Metabolites in postmortem human inferior temporal gyrus from adults without FXTAS

Frozen postmortem tissue from the inferior temporal gyrus (Brodmann area 20) of older adults without fragile X-associated tremor/ataxia syndrome was analysed by untargeted gas chromatography–time-of-flight mass spectrometry. These donors served as the comparison group for brains from people with FXTAS. The method mainly detects derivatized small polar metabolites such as amino acids, organic acids, sugars and fatty acids, plus cholesterol.

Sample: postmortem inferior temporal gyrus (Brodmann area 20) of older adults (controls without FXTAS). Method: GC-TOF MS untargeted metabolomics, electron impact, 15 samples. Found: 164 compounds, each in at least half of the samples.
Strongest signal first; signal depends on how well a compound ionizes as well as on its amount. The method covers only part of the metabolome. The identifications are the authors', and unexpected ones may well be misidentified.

Cholesterol; Glutamic acid; Pyroglutamic acid; Urea; N-Acetylaspartic acid; Lactic acid; Glutamine; myo-Inositol; Creatinine; Glycerol; Ethanolamine; Phosphate.
Aspartic acid; Leucine; Serine; Alanine; Hypoxanthine; Glycine; Phosphoethanolamine; Tyrosine; Isoleucine; Valine; Sorbitol; Palmitic acid.
4-Aminobutyric acid; Glycerol 3-phosphate; Phenylalanine; Dehydroascorbic acid; Inosine; Arabitol; Arachidonic acid; Tryptophan; Pyrophosphate; 2-Pyrrolidinone; Cystathionine; Erythritol.
Lysine; Threonine; Histidine; Proline; Methionine; Ornithine; Ribose; Ribitol; Malic acid; Xanthine; Fructose; Succinic acid.
Uracil; Xylitol; Nicotinamide; 2-Hydroxybutyric acid; Fumaric acid; Cysteine; Oleic acid; Dihydroxyacetone; Methionine sulfoxide; Heptadecanoic acid; Asparagine; Isothreonic acid.
Putrescine; 2-Aminobutyric acid; 1,5-Anhydroglucitol; Citric acid; Cystine; Glyceric acid; Guanosine; 2,5-Dihydroxypyrazine; Citrulline; Ribonic acid; 3-Hydroxybutyric acid; Pentadecanoic acid.
N-Acetylglutamic acid; Pseudouridine; Glucose 6-phosphate; alpha-Tocopherol; Inositol 4-phosphate; N-Acetylneuraminic acid; Sedoheptulose 7-phosphate; Arachidic acid; Xylose; beta-Alanine; Pantothenic acid; Threonic acid.
Fructose 6-phosphate; Mannose; 2-Deoxypentitol; Fucose; AMP; Glycyl-glycine; Glucose; Gluconic acid; Hypotaurine; Oleamide; Glucose 1-phosphate; 2-Hydroxyglutaric acid.
Xylulose; Adenine; Glycolic acid; MG 18:1; Dihydrocholesterol; Threitol; N-Acetylmethionine; Adipic acid; 2-Deoxytetronic acid; Glycerol 2-phosphate; N-Methyl-UMP; 3-Hydroxy-3-methylglutaric acid.
trans-4-Hydroxyproline; Shikimic acid; Gly-Pro; 2-Hydroxyvaleric acid; Behenic acid; Uridine; UDP-N-acetylglucosamine; Glycerol 3-galactoside; Succinic semialdehyde; Erythronic acid lactone; Cysteic acid; Fructose 1-phosphate.
Alloxanic acid; beta-Alanyl-lysine; Hexanoic acid; Cysteinylglycine; Nicotinic acid; Maltose; N-Acetylmannosamine; Adenosine; Sphingosine; Sucrose; Linoleic acid; N-Carbamoylglutamic acid.
3-Phosphoglyceric acid; 2-Aminoadipic acid; Erythrose; MG 16:0; MG 18:0; Spermidine; Gluconic acid lactone; 4-Hydroxybutyric acid; Palmitoleic acid; Serotonin; UDP-glucuronic acid; Thymine.
Octadecanol; Glycyl-Tyrosine; Homocystine; 5'-Methylthioadenosine; Azelaic acid; 1,2-Anhydro-myo-inositol; Isoleucyl-isoleucine; Cytidine; Lactose; Glutaric acid; Salicylic acid; Xanthosine.
Galactinol; N-Acetylgalactosamine; Batyl alcohol; 4-Hydroxyphenylacetic acid; Ascorbic acid; Gondoic acid; Maltotriose; Guanine.

Cholesterol leads the list, followed by the excitatory neurotransmitter glutamate, pyroglutamate, urea and N-acetylaspartate, a metabolite made mostly in neurons. Glutamine and myo-inositol also rank high, reflecting neuron–glia amino acid cycling. Lactate and urea are prominent, as is common in postmortem brain tissue.